Title: Arabidopsis thaliana VPS2.1 Vacuolar protein sorting-associated protein 2 homolog 1

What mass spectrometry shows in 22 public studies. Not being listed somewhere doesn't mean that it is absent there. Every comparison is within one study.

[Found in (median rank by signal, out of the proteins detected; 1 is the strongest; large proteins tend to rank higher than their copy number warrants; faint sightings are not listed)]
* cell suspension culture; #1200 of 4800 (1 study)
* root; #1800 of 7100 (4 studies, 480 to 4500)
* seed; #2300 of 7800 (1 study)
* cultured cells; #2000 of 4700 (2 studies, 1300 to 2700)
* leaf; #1900 of 3600 (2 studies, 1300 to 2500)
* shoot; #2600 of 6000 (3 studies, 2200 to 3000)
* whole plant; #2800 of 6500 (3 studies, 930 to 4200)
* seedling; #2600 of 5400 (7 studies, 1800 to 4100)

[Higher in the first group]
* pNHP2 line vs wild type [leaves of 28-day-old Arabidopsis thaliana plants]: quantified only in pNHP2 (n=3)
* Cvi-0 vs Col-0, imbibed seeds, monosomal fraction [seeds of Arabidopsis thaliana accession Cvi-0 vs seeds of Arabidopsis thaliana accession Col-0]: 5.5-fold (n=3)
* Cvi-0 vs Col-0, imbibed seeds, polysomal fraction [seeds of Arabidopsis thaliana accession Cvi-0 vs seeds of Arabidopsis thaliana accession Col-0]: 2.5-fold (n=3)

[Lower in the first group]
* nitrogen starvation vs control with nitrogen, in atg5 knockout [Arabidopsis thaliana plants]: 2.9-fold (n=4)
* nitrogen starvation vs control with nitrogen, in atg7 knockout [Arabidopsis thaliana plants]: 2.4-fold (n=4)

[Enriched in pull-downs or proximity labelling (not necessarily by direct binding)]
* AHA-labelled click enrichment vs no-AHA control [click-enriched newly synthesized proteins from Arabidopsis thaliana seedlings]: 2.8-fold (n=4)